== Drosophila melanogaster M7BP, Myosin-7a binding protein, isoform M [A0A0B4K7U0] ==

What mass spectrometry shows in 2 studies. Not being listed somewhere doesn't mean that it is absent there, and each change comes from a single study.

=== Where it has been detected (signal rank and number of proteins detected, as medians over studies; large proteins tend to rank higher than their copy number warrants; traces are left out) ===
- larva; no. 1200 of 5000 (1 study)
- prepupa; no. 2000 of 6900 (1 study)

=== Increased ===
- dissected guts of adult male Drosophila melanogaster | P. entomophila infection (6 h) vs uninfected | 1.8-fold (n=5)
- dissected guts of adult male Drosophila melanogaster | P. entomophila infection (16 h) vs uninfected | 2.7-fold (n=5)
- dissected guts of adult female Drosophila melanogaster | P. entomophila infection (16 h) vs uninfected | 2.7-fold (n=5)